== Rattus norvegicus Kmt2b Histone-lysine N-methyltransferase 2B ==

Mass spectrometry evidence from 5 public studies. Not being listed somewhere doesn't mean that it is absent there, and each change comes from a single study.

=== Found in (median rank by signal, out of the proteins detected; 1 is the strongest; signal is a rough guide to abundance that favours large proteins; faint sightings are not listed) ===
- heart primordium: no. 3800 of 7200 (1 study)
- INS-1E cells: no. 5000 of 10000 (1 study)
- neurointermediate lobe of pituitary: no. 4700 of 7800 (1 study)
- primitive heart tube: no. 5000 of 7100 (1 study)

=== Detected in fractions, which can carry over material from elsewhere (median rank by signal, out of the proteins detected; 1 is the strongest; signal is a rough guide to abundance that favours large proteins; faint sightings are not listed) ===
- INS-1E cells, nucleus: no. 2500 of 9300 (1 study)

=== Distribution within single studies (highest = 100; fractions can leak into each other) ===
- fractions of INS-1E cells: nucleus 100, membranes 73, whole 32

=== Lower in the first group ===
- membrane-enriched fraction of rat L6 myoblast cell line differentiated into myotubes | 3 days of differentiation vs undifferentiated myoblasts | 1.5-fold (n=3)
- membrane-enriched fraction of rat L6 myoblast cell line differentiated into myotubes | 7-day myotubes vs undifferentiated myoblasts | 1.8-fold (n=3)

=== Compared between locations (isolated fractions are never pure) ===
- Rattus norvegicus INS-1E cells | membrane fraction vs total lysate | 1.8-fold higher (n=3)
- Rattus norvegicus INS-1E cells | nucleus vs total lysate | 3-fold higher (n=3)

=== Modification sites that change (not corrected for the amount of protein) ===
- T2064 and/or S2066 phosphorylation (A0A0G2K1E3): differentiated rat L6 myotubes | thapsigargin vs untreated | quantified only in thapsigargin (n=4)